# Danio rerio Eukaryotic translation initiation factor 6 (eif6)

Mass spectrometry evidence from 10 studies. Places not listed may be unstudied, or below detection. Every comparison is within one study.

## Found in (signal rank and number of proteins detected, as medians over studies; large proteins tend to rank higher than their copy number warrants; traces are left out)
PAC2 cells; no. 280 of 6400 (1 study)
retina; no. 320 of 1300 (1 study)
endothelial cells; no. 430 of 2000 (1 study)
embryo; no. 830 of 5700 (2 studies, 550 to 1100)
sperm; no. 1400 of 4700 (1 study)
liver; no. 1900 of 5200 (1 study)
ventricle; no. 2000 of 5000 (1 study)
larva; no. 2400 of 6000 (1 study)
atrium; no. 2400 of 5300 (1 study)
larval trunk; no. 2700 of 5700 (1 study)

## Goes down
zebrafish PAC2 embryonic cell line cultured cells | day 28 (late stationary phase) vs day 4 (early exponential phase) | 2.1-fold (n=3)
zebrafish PAC2 embryonic cell line cultured cells | day 18 (early stationary phase) vs day 7 (mid-exponential phase) | 1.7-fold (n=3)